## RPN11, 26S proteasome non-ATPase regulatory subunit 14 homolog, Arabidopsis thaliana

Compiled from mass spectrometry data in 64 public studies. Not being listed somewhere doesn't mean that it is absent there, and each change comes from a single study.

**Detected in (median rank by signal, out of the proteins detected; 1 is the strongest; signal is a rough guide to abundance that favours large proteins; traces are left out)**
leaf trichomes; #160 of 940 (1 study)
cultured cells; #440 of 3500 (3 studies, 410 to 640)
root; #600 of 5700 (6 studies, 260 to 2000)
embryo; #370 of 1900 (1 study)
seed; #400 of 1400 (3 studies, 330 to 650)
cell suspension culture; #760 of 4800 (1 study)
seedling; #760 of 3800 (19 studies, middle half 550 to 920)
rosette; #830 of 3800 (3 studies, 810 to 930)
shoot; #930 of 4400 (5 studies, 650 to 3500)
dry seed; #780 of 2800 (1 study)
whole plant; #1100 of 4600 (5 studies, 510 to 1400)
leaf; #870 of 2600 (13 studies, middle half 720 to 980)
leaf epidermis (Arabidopsis thaliana with Fusarium graminearum); #1200 of 3600 (1 study)
leaf epidermis; #1200 of 3700 (1 study)
mature pollen; #1200 of 3700 (1 study)
seedling (Arabidopsis thaliana with Actinacidiphila bryophytorum); #1200 of 2400 (1 study)
seedling (Arabidopsis thaliana with Actinacidiphila cocklensis); #1200 of 2400 (1 study)

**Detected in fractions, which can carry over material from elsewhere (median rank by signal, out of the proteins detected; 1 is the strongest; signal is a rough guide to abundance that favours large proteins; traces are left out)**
cultured cells, clathrin-coated vesicles; #200 of 3400 (1 study)
cell suspension culture, soluble fraction; #480 of 6000 (1 study)
seed, monosomes; #650 of 6300 (1 study)
seed, polysomes; #700 of 5300 (1 study)
inflorescence, nuclei-enriched extract; #840 of 3200 (1 study)

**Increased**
imbibed (48 h) vs freshly harvested seeds, polysomal fraction, in seeds of Arabidopsis thaliana accession Col-0: 3x (n=3)
gun1-101 clpc1 double mutant (20 days) vs wild type (11 days), in seedlings of Arabidopsis thaliana Col-0: 1.5x (n=3)

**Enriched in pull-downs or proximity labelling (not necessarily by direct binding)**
PAG1 pull-down vs untagged Col-0 control, both without ATP, in affinity purifications from Arabidopsis thaliana seedlings: 19x (n=3)
RPT4a pull-down vs untagged Col-0 control, both without ATP, in affinity purifications from Arabidopsis thaliana seedlings: 100x (n=3)
RPT4b pull-down vs untagged Col-0 control, both without ATP, in affinity purifications from Arabidopsis thaliana seedlings: 60x (n=3)
PAG1 pull-down vs untagged Col-0 control, both with ATP, in affinity purifications from Arabidopsis thaliana seedlings: 72x (n=3)
RPT4a pull-down vs untagged Col-0 control, both with ATP, in affinity purifications from Arabidopsis thaliana seedlings: 170x (n=3)
3HA-FBW2 pull-down vs Col-0 control, in anti-HA immunoprecipitates from Arabidopsis thaliana seedlings: 11x (n=4)
3HA-FBW2 pull-down in ago1-27 mutant vs Col-0 control, in anti-HA immunoprecipitates from Arabidopsis thaliana seedlings: 8.6x (n=4)
AP-3β-GFP pull-down vs GFP alone, in anti-GFP pull-downs from 7-day-old Arabidopsis thaliana seedlings expressing AP-3β-GFP vs anti-GFP pull-downs from 7-day-old Arabidopsis thaliana seedlings expressing GFP: quantified only in AP-3β-GFP (n=2)

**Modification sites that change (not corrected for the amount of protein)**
K153 ubiquitination (K-ε-GG) (Q9LT08): dexamethasone (10 µM, 6 h, VND7 induction) vs mock, in VND7-VP16-GR line, in 10-day-old Arabidopsis thaliana seedlings: 2.2x higher (n=4)